**Salmo salar gdh2 (Glutamate dehydrogenase) [Q7ZZL0]**

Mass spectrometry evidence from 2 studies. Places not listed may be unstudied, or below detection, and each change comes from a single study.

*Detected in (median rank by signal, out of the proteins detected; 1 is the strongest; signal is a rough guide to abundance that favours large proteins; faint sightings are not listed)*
- medulla oblongata; no. 180 of 9100 (1 study)
- optic tectum; no. 210 of 9400 (1 study)
- telencephalon; no. 220 of 9700 (1 study)
- cerebellum; no. 270 of 9300 (1 study)
- pituitary gland; no. 480 of 9400 (1 study)
- skin mucus; no. 420 of 860 (1 study)